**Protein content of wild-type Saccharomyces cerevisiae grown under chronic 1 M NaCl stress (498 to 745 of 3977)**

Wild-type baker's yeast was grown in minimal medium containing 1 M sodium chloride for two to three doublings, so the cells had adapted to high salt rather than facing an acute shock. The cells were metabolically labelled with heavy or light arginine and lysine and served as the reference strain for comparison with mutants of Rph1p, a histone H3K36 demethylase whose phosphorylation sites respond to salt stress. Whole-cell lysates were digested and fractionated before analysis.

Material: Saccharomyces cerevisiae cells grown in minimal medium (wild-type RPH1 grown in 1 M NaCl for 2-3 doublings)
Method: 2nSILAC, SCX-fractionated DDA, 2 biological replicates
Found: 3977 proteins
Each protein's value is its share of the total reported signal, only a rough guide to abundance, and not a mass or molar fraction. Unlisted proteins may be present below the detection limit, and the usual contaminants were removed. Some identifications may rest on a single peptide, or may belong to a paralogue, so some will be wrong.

VMA4 (V-type proton ATPase subunit E): 0.024%; YLH47 (LETM1 domain-containing protein YLH47, mitochondrial): 0.024%; LIA1 (Deoxyhypusine hydroxylase): 0.024%; LTP1 (Low molecular weight phosphotyrosine protein phosphatase): 0.024%; SSD1 (Protein SSD1): 0.024%; ERG6 (Sterol 24-C-methyltransferase ERG6): 0.024%; AIM17 (Probable oxidoreductase AIM17): 0.024%; PHO85 (Cyclin-dependent protein kinase PHO85): 0.024%; YCF1 (Metal resistance protein YCF1): 0.024%; YME1 (Mitochondrial inner membrane i-AAA protease supercomplex subunit YME1): 0.024%; AIM21 (Altered inheritance of mitochondria protein 21): 0.024%; LAS17 (Proline-rich protein LAS17): 0.024%; DUS3 (tRNA-dihydrouridine(47) synthase [NAD(P)(+)]): 0.023%; YAP1802 (Clathrin coat assembly protein AP180B): 0.023%; GPT2 (Glycerol-3-phosphate O-acyltransferase 2): 0.023%.
GLO3 (ADP-ribosylation factor GTPase-activating protein GLO3): 0.023%; SYP1 (Suppressor of yeast profilin deletion): 0.023%; ATP5 (ATP synthase subunit 5, mitochondrial): 0.023%; ZPR1 (Zinc finger chaperone ZPR1): 0.023%; PPZ1 (Serine/threonine-protein phosphatase PP-Z1): 0.023%; TRM82 (tRNA (guanine-N(7)-)-methyltransferase non-catalytic subunit TRM82): 0.023%; QCR7 (Cytochrome b-c1 complex subunit 7, mitochondrial): 0.023%; PHO13 (4-nitrophenylphosphatase): 0.023%; CKA1 (Casein kinase II subunit alpha): 0.023%; SPF1 (Endoplasmic reticulum transmembrane helix translocase): 0.023%; OSH6 (Oxysterol-binding protein homolog 6): 0.023%; NUP192 (Nucleoporin NUP192): 0.022%; UBR1 (E3 ubiquitin-protein ligase UBR1): 0.022%; SHO1 (High osmolarity signaling protein SHO1): 0.022%; GPH1 (Glycogen phosphorylase): 0.022%.
MDH1 (Malate dehydrogenase, mitochondrial): 0.022%; ERG10 (Acetyl-CoA acetyltransferase): 0.022%; ERB1 (Ribosome biogenesis protein ERB1): 0.022%; CYS3 (Cystathionine gamma-lyase): 0.022%; PYP1 (Polyol phosphate phosphatase PYP1): 0.022%; TRM44 (tRNA (uracil-O(2)-)-methyltransferase): 0.022%; TWF1 (Twinfilin-1): 0.022%; ATP4 (ATP synthase subunit 4, mitochondrial): 0.022%; POL2 (DNA polymerase epsilon catalytic subunit A): 0.022%; URA7 (CTP synthase 1): 0.022%; RPO31 (DNA-directed RNA polymerase III subunit RPC1): 0.022%; MAP1 (Methionine aminopeptidase 1): 0.022%; HSP42 (Heat shock protein 42): 0.022%; SEC21 (Coatomer subunit gamma): 0.021%; QCR2 (Cytochrome b-c1 complex subunit 2, mitochondrial): 0.021%.
RPO21 (DNA-directed RNA polymerase II subunit RPB1): 0.021%; NIC96 (Nucleoporin NIC96): 0.021%; AYR1 (NADPH-dependent 1-acyldihydroxyacetone phosphate reductase): 0.021%; TIF34 (Eukaryotic translation initiation factor 3 subunit I): 0.021%; EMP70 (Transmembrane 9 superfamily member 1): 0.021%; TOP2 (DNA topoisomerase 2): 0.021%; RNR2 (Ribonucleoside-diphosphate reductase small chain 1): 0.021%; YAP3 (AP-1-like transcription factor YAP3): 0.021%; RVB1 (RuvB-like protein 1): 0.021%; RLI1 (Translation initiation factor RLI1): 0.021%; ATG19 (Autophagy-related protein 19): 0.021%; CYT1 (Cytochrome c1, heme protein, mitochondrial): 0.021%; NHP2 (H/ACA ribonucleoprotein complex subunit NHP2): 0.021%; RPC17 (DNA-directed RNA polymerase III subunit RPC9): 0.021%; ZRT3 (Zinc-regulated transporter 3): 0.021%.
TRX2 (Thioredoxin-2): 0.021%; HCA4 (ATP-dependent RNA helicase HCA4): 0.02%; RPL4B (Large ribosomal subunit protein uL4B): 0.02%; GIN4 (Serine/threonine-protein kinase GIN4): 0.02%; RHO1 (GTP-binding protein RHO1): 0.02%; PDB1 (Pyruvate dehydrogenase E1 component subunit beta, mitochondrial): 0.02%; SPB1 (27S pre-rRNA (guanosine(2922)-2'-O)-methyltransferase): 0.02%; NOP58 (Nucleolar protein 58): 0.02%; HXT7 (High-affinity hexose transporter HXT7): 0.02%; CYC8 (General transcriptional corepressor CYC8): 0.02%; MRP51 (Small ribosomal subunit protein bS1m): 0.02%; YFR006W (Uncharacterized peptidase YFR006W): 0.02%; MET22 (3'(2'),5'-bisphosphate nucleotidase): 0.02%; RRP6 (Exosome complex exonuclease RRP6): 0.02%; MET13 (Methylenetetrahydrofolate reductase 2): 0.02%.
ALG1 (Chitobiosyldiphosphodolichol beta-mannosyltransferase): 0.02%; BNI1 (Protein BNI1): 0.02%; CHZ1 (Histone H2A.Z-specific chaperone CHZ1): 0.02%; SGT1 (Protein SGT1): 0.02%; FPR4 (FK506-binding protein 4): 0.02%; NQM1 (Transaldolase NQM1): 0.02%; RPL21A (Large ribosomal subunit protein eL21A): 0.02%; CTR9 (RNA polymerase-associated protein CTR9): 0.02%; SNF1 (Carbon catabolite-derepressing protein kinase): 0.02%; POM152 (Nucleoporin POM152): 0.02%; RTS1 (Serine/threonine-protein phosphatase 2A 56 kDa regulatory subunit delta isoform): 0.02%; TSC13 (Very-long-chain enoyl-CoA reductase): 0.019%; TMA108 (Protein TMA108): 0.019%; RPL30 (Large ribosomal subunit protein eL30): 0.019%; MCM5 (Minichromosome maintenance protein 5): 0.019%.
NUP84 (Nucleoporin NUP84): 0.019%; YPR127W (Putative pyridoxal reductase): 0.019%; NPR1 (Nitrogen permease reactivator protein): 0.019%; SPT6 (Transcription elongation factor SPT6): 0.019%; RPL17B (Large ribosomal subunit protein uL22B): 0.019%; SUR2 (Sphingolipid C4-hydroxylase SUR2): 0.019%; SFA1 (S-(hydroxymethyl)glutathione dehydrogenase): 0.019%; SKI3 (Superkiller protein 3): 0.019%; HOG1 (Mitogen-activated protein kinase HOG1): 0.019%; UBP2 (Ubiquitin carboxyl-terminal hydrolase 2): 0.019%; ILV6 (Acetolactate synthase small subunit, mitochondrial): 0.019%; FSH2 (Family of serine hydrolases 2): 0.019%; BEM3 (GTPase-activating protein BEM3): 0.019%; RPA135 (DNA-directed RNA polymerase I subunit RPA135): 0.019%; SSO1 (Protein SSO1): 0.019%.
CPA1 (Carbamoyl phosphate synthase arginine-specific small chain): 0.019%; DUN1 (DNA damage response protein kinase DUN1): 0.019%; CHO2 (Phosphatidylethanolamine N-methyltransferase): 0.019%; RTT103 (Regulator of Ty1 transposition protein 103): 0.019%; CLA4 (Serine/threonine-protein kinase CLA4): 0.019%; LSM1 (LSM1-LSM7 complex subunit LSM1): 0.019%; TUB3 (Tubulin alpha-3 chain): 0.019%; PRE7 (Proteasome subunit beta type-6): 0.018%; FMP16 (Protein FMP16, mitochondrial): 0.018%; GLO1 (Glyoxalase I): 0.018%; YNL208W (Uncharacterized protein YNL208W): 0.018%; TY1A-MR1 (Transposon Ty1-MR1 Gag polyprotein): 0.018%; AIM18 (Altered inheritance of mitochondria protein 18, mitochondrial): 0.018%; LAT1 (Dihydrolipoyllysine-residue acetyltransferase component of pyruvate dehydrogenase complex, mitochondrial): 0.018%; YIL002W-A (Uncharacterized protein YIL002W-A): 0.018%.
CAR1 (Arginase): 0.018%; EXP1 (ER export of PMA1 protein 1): 0.018%; SEG1 (Eisosome protein SEG1): 0.018%; SDS22 (Protein phosphatase 1 regulatory subunit SDS22): 0.018%; SBP1 (Single-stranded nucleic acid-binding protein): 0.018%; SRP1 (Importin subunit alpha): 0.018%; PMT4 (Dolichyl-phosphate-mannose--protein mannosyltransferase 4): 0.018%; REB1 (DNA-binding protein REB1): 0.018%; TIF5 (Eukaryotic translation initiation factor 5): 0.018%; FRD1 (Fumarate reductase 1): 0.018%; UBP1 (Ubiquitin carboxyl-terminal hydrolase 1): 0.018%; YPK9 (Vacuolar cation-transporting ATPase YPK9): 0.018%; NUP60 (Nucleoporin NUP60): 0.018%; KRR1 (KRR1 small subunit processome component): 0.018%; ACO2 (Homocitrate dehydratase, mitochondrial): 0.018%.
CYR1 (Adenylate cyclase): 0.018%; ATG40 (Autophagy-related protein 40): 0.018%; RVS167 (Reduced viability upon starvation protein 167): 0.018%; NOP14 (Nucleolar complex protein 14): 0.018%; PHO23 (Transcriptional regulatory protein PHO23): 0.018%; RPL38 (Large ribosomal subunit protein eL38): 0.018%; TUB2 (Tubulin beta chain): 0.018%; PIM1 (Lon protease homolog, mitochondrial): 0.018%; ADH2 (Alcohol dehydrogenase 2): 0.018%; NUM1 (Nuclear migration protein NUM1): 0.017%; HIS7 (Imidazole glycerol phosphate synthase hisHF): 0.017%; KIN1 (Serine/threonine protein kinase KIN1): 0.017%; GIP3 (GLC7-interacting protein 3): 0.017%; NNF1 (Kinetochore-associated protein NNF1): 0.017%; SKY1 (Serine/threonine-protein kinase SKY1): 0.017%.
ETT1 (Enhancer of translation termination 1): 0.017%; YMR315W (Uncharacterized protein YMR315W): 0.017%; DST1 (Transcription elongation factor S-II): 0.017%; PGC1 (Phosphatidylglycerol phospholipase C): 0.017%; ARO10 (Transaminated amino acid decarboxylase): 0.017%; DDP1 (Diphosphoinositol polyphosphate phosphohydrolase DDP1): 0.017%; HBS1 (Elongation factor 1 alpha-like protein): 0.017%; ENP1 (Essential nuclear protein 1): 0.017%; YSH1 (Endoribonuclease YSH1): 0.017%; CIR2 (Probable electron transfer flavoprotein-ubiquinone oxidoreductase, mitochondrial): 0.017%; COX12 (Cytochrome c oxidase subunit 12, mitochondrial): 0.017%; SUP45 (Eukaryotic peptide chain release factor subunit 1): 0.017%; BMS1 (Ribosome biogenesis protein BMS1): 0.017%; EMC1 (ER membrane protein complex subunit 1): 0.017%; NSP1 (Nucleoporin NSP1): 0.017%.
RFC1 (Replication factor C subunit 1): 0.017%; MSC1 (Meiotic sister chromatid recombination protein 1): 0.017%; POB3 (FACT complex subunit POB3): 0.017%; GCN1 (eIF-2-alpha kinase activator GCN1): 0.017%; SRP72 (Signal recognition particle subunit SRP72): 0.017%; COX5A (Cytochrome c oxidase subunit 5A, mitochondrial): 0.017%; CCT2 (T-complex protein 1 subunit beta): 0.017%; TSA2 (Peroxiredoxin TSA2): 0.017%; RAS1 (Ras-like protein 1): 0.017%; GOR1 (Glyoxylate reductase 1): 0.017%; PAT1 (Deadenylation-dependent mRNA-decapping factor PAT1): 0.016%; LSO2 (Protein LSO2): 0.016%; ARX1 (Probable metalloprotease ARX1): 0.016%; PST2 (Protoplast secreted protein 2): 0.016%; YRB1 (Ran-specific GTPase-activating protein 1): 0.016%.
GRC3 (Polynucleotide 5'-hydroxyl-kinase GRC3): 0.016%; GLG2 (Glycogenin-2): 0.016%; ESF2 (Pre-rRNA-processing protein ESF2): 0.016%; STH1 (Nuclear protein STH1/NPS1): 0.016%; SCH9 (Serine/threonine-protein kinase SCH9): 0.016%; YGR250C (Uncharacterized RNA-binding protein YGR250C): 0.016%; CLC1 (Clathrin light chain): 0.016%; COR1 (Cytochrome b-c1 complex subunit 1, mitochondrial): 0.016%; PSP2 (Protein PSP2): 0.016%; UBX5 (UBX domain-containing protein 5): 0.016%; ARI1 (NADPH-dependent aldehyde reductase ARI1): 0.016%; NAM7 (ATP-dependent helicase NAM7): 0.016%; SNU56 (56 kDa U1 small nuclear ribonucleoprotein component): 0.016%; MTR2 (mRNA transport regulator MTR2): 0.016%; RBK1 (Ribokinase): 0.016%.
TYW1 (S-adenosyl-L-methionine-dependent tRNA 4-demethylwyosine synthase): 0.016%; YTA7 (ATPase histone chaperone YTA7): 0.016%; ECM14 (Inactive metallocarboxypeptidase ECM14): 0.016%; YMR209C (Uncharacterized protein YMR209C): 0.016%; ARG8 (Acetylornithine aminotransferase, mitochondrial): 0.016%; APA1 (Protein APA1): 0.016%; GIS1 (Transcriptional activator/repressor GIS1): 0.016%; ADH3 (Alcohol dehydrogenase 3, mitochondrial): 0.016%; SAP30 (Transcriptional regulatory protein SAP30): 0.016%; EMP47 (Protein EMP47): 0.016%; RPT2 (26S proteasome regulatory subunit 4 homolog): 0.016%; CDC25 (Cell division control protein 25): 0.016%; PEX11 (Peroxisomal membrane protein PMP27): 0.015%; SOF1 (Protein SOF1): 0.015%; SPT5 (Transcription elongation factor SPT5): 0.015%.
MDJ1 (DnaJ homolog 1, mitochondrial): 0.015%; RSP5 (E3 ubiquitin-protein ligase RSP5): 0.015%; DCS2 (Inactive diphosphatase DCS2): 0.015%; SAM1 (S-adenosylmethionine synthase 1): 0.015%; HLJ1 (Protein HLJ1): 0.015%; IDH2 (Isocitrate dehydrogenase [NAD] subunit 2, mitochondrial): 0.015%; UTP7 (U3 small nucleolar RNA-associated protein 7): 0.015%; YIP3 (Prenylated Rab acceptor 1): 0.015%; EHD3 (Small ribosomal subunit protein mS47): 0.015%; UTP15 (U3 small nucleolar RNA-associated protein 15): 0.015%; COP1 (Coatomer subunit alpha): 0.015%; CUP2 (Transcriptional activator protein CUP2): 0.015%; SEN1 (Helicase SEN1): 0.015%; NOP56 (Nucleolar protein 56): 0.015%; DIP2 (U3 small nucleolar RNA-associated protein 12): 0.015%.
KGD1 (2-oxoglutarate dehydrogenase, mitochondrial): 0.015%; NUP2 (Nucleoporin NUP2): 0.015%; PIN4 (RNA-binding protein PIN4): 0.015%; EGD1 (Nascent polypeptide-associated complex subunit beta-1): 0.015%; YPC1 (Alkaline ceramidase YPC1): 0.015%; VCX1 (Vacuolar calcium ion transporter): 0.015%; MRI1 (Methylthioribose-1-phosphate isomerase): 0.015%; ALD5 (Aldehyde dehydrogenase 5, mitochondrial): 0.015%; LCB4 (Sphingoid long chain base kinase 4): 0.015%; SRO9 (RNA-binding protein SRO9): 0.015%; CCT3 (T-complex protein 1 subunit gamma): 0.015%; RPL22A (Large ribosomal subunit protein eL22A): 0.014%; OXP1 (5-oxoprolinase): 0.014%; EMI2 (Putative glucokinase-2): 0.014%; ARP3 (Actin-related protein 3): 0.014%.
PRD1 (Saccharolysin): 0.014%; NFS1 (Cysteine desulfurase, mitochondrial): 0.014%; RPC37 (DNA-directed RNA polymerase III subunit RPC5): 0.014%; VTI1 (t-SNARE VTI1): 0.014%; PMT1 (Dolichyl-phosphate-mannose--protein mannosyltransferase 1): 0.014%; LSC1 (Succinate--CoA ligase [ADP-forming] subunit alpha, mitochondrial): 0.014%; CCT6 (T-complex protein 1 subunit zeta): 0.014%; ARG7 (Arginine biosynthesis bifunctional protein ArgJ, mitochondrial): 0.014%.